## A0A075B7J0 – Ig-like domain-containing protein, Sus scrofa

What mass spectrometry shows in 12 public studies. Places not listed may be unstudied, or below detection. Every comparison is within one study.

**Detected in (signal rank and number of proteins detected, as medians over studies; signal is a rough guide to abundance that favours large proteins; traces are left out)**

• blood serum	no. 39 of 320 (1 study)
• glomerulus	no. 180 of 1400 (1 study)
• stomach pylorus	no. 420 of 3000 (1 study)
• stomach fundus	no. 430 of 2400 (1 study)
• proximal colon	no. 590 of 3500 (1 study)
• cerebrospinal fluid	no. 270 of 740 (1 study)
• ileum	no. 590 of 3300 (1 study)
• lung	no. 1100 of 6100 (1 study)
• distal colon	no. 1100 of 3200 (1 study)
• duodenum	no. 1300 of 3500 (1 study)
• liver	no. 950 of 1900 (1 study)
• cecum	no. 1300 of 3500 (1 study)
• heart	no. 1300 of 2400 (1 study)
• pituitary gland	no. 2200 of 6400 (1 study)
• skeletal muscle	no. 1700 of 3000 (1 study)
• endometrium	no. 2400 of 5100 (1 study)

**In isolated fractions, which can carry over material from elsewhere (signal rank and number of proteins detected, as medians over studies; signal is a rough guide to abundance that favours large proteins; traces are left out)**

• blood plasma, depleted of abundant proteins	no. 110 of 620 (2 studies, 18 to 200)